Title: OsJ_04503 ABC transporter B family member 26, chloroplastic in Oryza sativa

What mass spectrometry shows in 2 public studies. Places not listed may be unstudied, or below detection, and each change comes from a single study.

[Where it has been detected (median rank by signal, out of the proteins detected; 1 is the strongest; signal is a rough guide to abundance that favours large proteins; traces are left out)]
- seed | no. 1500 of 6000 (1 study)
- leaf | no. 3400 of 7700 (2 studies, 2600 to 4300)

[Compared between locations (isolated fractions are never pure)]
- seed vs leaf, in Oryza sativa: 3.9× higher (n=3)